# Arabidopsis thaliana At5g19140 – (thale cress) hypothetical protein

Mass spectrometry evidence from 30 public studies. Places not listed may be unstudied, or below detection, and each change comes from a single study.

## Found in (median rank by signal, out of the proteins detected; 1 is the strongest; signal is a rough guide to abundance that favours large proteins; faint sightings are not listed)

• shoot; rank 1300 of 6000 (3 studies, 700 to 2600)
• leaf; rank 910 of 3000 (7 studies, 660 to 1900)
• seedling; rank 1200 of 4700 (9 studies, middle half 1000 to 1700)
• rosette; rank 1300 of 3100 (4 studies, 450 to 1600)
• dry seed; rank 1300 of 2800 (1 study)
• leaf epidermis; rank 1400 of 3700 (1 study)
• leaf epidermis (Arabidopsis thaliana with Fusarium graminearum); rank 1600 of 3600 (1 study)
• whole plant; rank 1800 of 4500 (4 studies, 720 to 2500)
• seedling (Arabidopsis thaliana with Actinacidiphila bryophytorum); rank 1400 of 2400 (1 study)
• seedling (Arabidopsis thaliana with Actinacidiphila cocklensis); rank 1600 of 2400 (1 study)
• root; rank 3700 of 7100 (2 studies, 3500 to 3900)

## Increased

• whole seedlings of Arabidopsis thaliana Col-0 grown 3 days in the dark; 72 h white light vs 0 h (etiolated): 1.6x (n=3)
• whole seedlings of Arabidopsis thaliana Col-0 grown 3 days in the dark; 96 h white light vs 0 h (etiolated): 1.6x (n=3)
• Arabidopsis thaliana Col-0 plants; nitrogen starvation vs control with nitrogen: 5.9x (n=4)
• Arabidopsis thaliana plants; nitrogen starvation vs control with nitrogen, in atg5 knockout: 5.4x (n=4)
• Arabidopsis thaliana plants; nitrogen starvation vs control with nitrogen, in atg7 knockout: 5.5x (n=4)
• Arabidopsis thaliana plants; nitrogen starvation vs control with nitrogen, in atg8 nine-gene mutant: 6x (n=4)

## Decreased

• leaves of hydroponically grown Arabidopsis thaliana Col-0 wild-type plants; cold (5 °C, 7 days) in the dark vs 20 °C at standard light, both with dexamethasone: 2.6x
• leaves of hydroponically grown Arabidopsis thaliana plants carrying dexamethasone-inducible Agrobacterium ipt (DEX:IPT); cold (5 °C, 7 days) in the dark vs 20 °C at standard light, both with dexamethasone: 2.7x
• Arabidopsis thaliana plants; carbon starvation vs control with carbon, in atg5 knockout: 1.5x (n=4)
• Arabidopsis thaliana plants; carbon starvation vs control with carbon, in atg7 knockout: 1.5x (n=4)